# SEC7 ADP-ribosylation factor guanine nucleotide-exchange factor SEC7, Saccharomyces cerevisiae

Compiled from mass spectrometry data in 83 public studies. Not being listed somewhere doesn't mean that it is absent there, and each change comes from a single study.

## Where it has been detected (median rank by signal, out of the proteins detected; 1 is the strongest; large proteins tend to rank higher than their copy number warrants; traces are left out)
cultured cells	rank 660 of 3100 (74 studies, middle half 460 to 1100)
meiotic cells	rank 850 of 2600 (1 study)
colonies	rank 1000 of 2500 (1 study)

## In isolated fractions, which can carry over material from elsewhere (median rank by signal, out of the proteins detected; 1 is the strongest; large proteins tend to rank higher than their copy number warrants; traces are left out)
cultured cells, carbonate-washed membranes	rank 59 of 2900 (1 study)
cultured cells, crude membranes	rank 130 of 3500 (1 study)
cultured cells, ribosomes	rank 120 of 1900 (1 study)
cultured cells, ER membranes, Rtn1 immunoisolation	rank 170 of 1600 (1 study)
cultured cells, ER membranes, Elo3 immunoisolation	rank 250 of 2100 (1 study)
cultured cells, insoluble fraction	rank 580 of 3000 (2 studies, 360 to 800)
cultured cells, soluble fraction	rank 630 of 2700 (1 study)
cultured cells, cytosol	rank 680 of 2600 (1 study)
cultured cells, chromatin	rank 990 of 4300 (2 studies, 790 to 1200)
cultured cells, nucleus	rank 930 of 3400 (1 study)

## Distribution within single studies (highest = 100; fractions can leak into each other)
fractions of cultured cells: ER membranes, Rtn1 immunoisolation 100, carbonate-washed membranes 85, whole 53, crude membranes 49
fractions of cultured cells: cytosol 100, 1,000 g pellet 36, 78,000 g pellet 33, 24,000 g pellet 33, down to 6,000 g pellet 25

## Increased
42 °C for 30 min vs 25 °C, in soluble fraction of Saccharomyces cerevisiae cultures: 1.6x (n=6)

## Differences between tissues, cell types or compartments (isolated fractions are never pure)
Elo3-isolated ER membranes vs whole cell lysate, in Saccharomyces cerevisiae cells expressing Elo3 bait grown in SCD complete medium: 3.3x higher (n=3)
Rtn1-isolated ER membranes vs whole cell lysate, in Saccharomyces cerevisiae cells expressing Rtn1 bait grown in SCD complete medium: 3.7x higher (n=3)

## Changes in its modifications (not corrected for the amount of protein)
S1057 phosphorylation (P11075): 8 days of starvation vs exponential growth, both untreated, in Saccharomyces cerevisiae cells grown in SD medium: 8.5x higher (n=3)
S1220 phosphorylation (P11075): 8 days of starvation vs exponential growth, both untreated, in Saccharomyces cerevisiae cells grown in SD medium: 7.9x lower (n=3)
S1220 phosphorylation (P11075): heat shock vs exponential growth, both untreated, in Saccharomyces cerevisiae cells grown in SD medium: 9x lower (n=3)
S1220 phosphorylation (P11075): starvation vs exponential growth, in Saccharomyces cerevisiae BY4741 cells: 2x lower (n=2)
S1226 phosphorylation (P11075): starvation vs exponential growth, in Saccharomyces cerevisiae BY4741 cells: 2.8x lower (n=2)
S1752 phosphorylation (P11075): 8 days of starvation vs exponential growth, both untreated, in Saccharomyces cerevisiae cells grown in SD medium: quantified only in day 8 untreated (n=3)
S1752 phosphorylation (P11075): heat shock vs exponential growth, both untreated, in Saccharomyces cerevisiae cells grown in SD medium: quantified only in heat shock untreated (n=3)
S1752 phosphorylation (P11075): starvation vs exponential growth, in Saccharomyces cerevisiae BY4741 cells: 16x higher (n=2)
S1789 phosphorylation (P11075): nitrogen starvation vs exponential growth, wild type, in Saccharomyces cerevisiae wild-type cells grown in synthetic dextrose complete medium: 1.6x lower (n=6)
S215 phosphorylation (P11075): rapamycin for 1 h vs untreated, in npr1 deletion cells, in Saccharomyces cerevisiae cells grown in synthetic dextrose complete medium: 1.6x lower (n=3)
S215 phosphorylation (P11075): nitrogen starvation vs exponential growth, wild type, in Saccharomyces cerevisiae wild-type cells grown in synthetic dextrose complete medium: 1.6x lower (n=6)
S215 phosphorylation (P11075): starvation vs exponential growth, in Saccharomyces cerevisiae BY4741 cells: quantified only in Exponential (n=2)
S433 phosphorylation (P11075): nitrogen starvation vs exponential growth, wild type, in Saccharomyces cerevisiae wild-type cells grown in synthetic dextrose complete medium: 2.2x higher (n=6)
S433 phosphorylation (P11075): starvation vs exponential growth, in Saccharomyces cerevisiae BY4741 cells: 7.4x higher (n=2)
S434 phosphorylation (P11075): nitrogen starvation vs exponential growth, wild type, in Saccharomyces cerevisiae wild-type cells grown in synthetic dextrose complete medium: 1.6x higher (n=6)
S447 phosphorylation (P11075): nitrogen starvation vs exponential growth, wild type, in Saccharomyces cerevisiae wild-type cells grown in synthetic dextrose complete medium: 1.7x higher (n=6)
S447 phosphorylation (P11075): starvation vs exponential growth, in Saccharomyces cerevisiae BY4741 cells: 8.2x higher (n=2)
S6 phosphorylation (P11075): nitrogen starvation vs exponential growth, wild type, in Saccharomyces cerevisiae wild-type cells grown in synthetic dextrose complete medium: 1.9x lower (n=6)
S771 phosphorylation (P11075): nitrogen starvation vs exponential growth, wild type, in Saccharomyces cerevisiae wild-type cells grown in synthetic dextrose complete medium: 7.1x higher (n=6)
S772 phosphorylation (P11075): npr1 deletion vs wild type, both treated with rapamycin for 1 h, in Saccharomyces cerevisiae cells grown in synthetic dextrose complete medium: 39x lower (n=3)
S772 phosphorylation (P11075): heat shock vs exponential growth, both untreated, in Saccharomyces cerevisiae cells grown in SD medium: 3.6x lower (n=3)
S772 phosphorylation (P11075): nitrogen starvation vs exponential growth, wild type, in Saccharomyces cerevisiae wild-type cells grown in synthetic dextrose complete medium: 28x higher (n=6)
S777 phosphorylation (P11075): starvation vs exponential growth, in Saccharomyces cerevisiae BY4741 cells: 2.8x higher (n=2)
S780 phosphorylation (P11075): starvation vs exponential growth, in Saccharomyces cerevisiae BY4741 cells: 2.3x higher (n=2)
S792 phosphorylation (P11075): nitrogen starvation vs exponential growth, wild type, in Saccharomyces cerevisiae wild-type cells grown in synthetic dextrose complete medium: 1.5x higher (n=6)
S807 phosphorylation (P11075): starvation vs exponential growth, in Saccharomyces cerevisiae BY4741 cells: 3.1x lower (n=2)
S809 phosphorylation (P11075): heat shock vs exponential growth, both untreated, in Saccharomyces cerevisiae cells grown in SD medium: quantified only in heat shock untreated (n=3)
T1240 phosphorylation (P11075): PKA inhibitor vs untreated, in exponential growth, in Saccharomyces cerevisiae cells grown in SD medium: 2.4x higher (n=3)
T1240 phosphorylation (P11075): 8 days of starvation vs exponential growth, both untreated, in Saccharomyces cerevisiae cells grown in SD medium: 23x higher (n=3)
T334 phosphorylation (P11075): 8 days of starvation vs exponential growth, both untreated, in Saccharomyces cerevisiae cells grown in SD medium: quantified only in day 8 untreated (n=3)
T432 phosphorylation (P11075): nitrogen starvation vs exponential growth, wild type, in Saccharomyces cerevisiae wild-type cells grown in synthetic dextrose complete medium: 1.6x higher (n=6)
T791 phosphorylation (P11075): heat shock vs exponential growth, both untreated, in Saccharomyces cerevisiae cells grown in SD medium: 4.6x higher (n=3)
T791 phosphorylation (P11075): starvation vs exponential growth, in Saccharomyces cerevisiae BY4741 cells: 2.1x higher (n=2)